HVO_2706, eIF-2B domain protein in Haloferax volcanii

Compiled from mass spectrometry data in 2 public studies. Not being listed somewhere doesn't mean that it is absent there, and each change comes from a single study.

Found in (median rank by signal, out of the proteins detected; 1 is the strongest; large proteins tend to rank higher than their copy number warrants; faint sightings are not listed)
cultured cells  rank 470 of 2000 (1 study)

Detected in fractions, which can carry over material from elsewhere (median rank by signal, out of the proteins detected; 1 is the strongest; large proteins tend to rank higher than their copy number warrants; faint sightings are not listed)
cultured cells, soluble fraction  rank 170 of 2200 (1 study)
cultured cells, membranes  rank 310 of 2200 (1 study)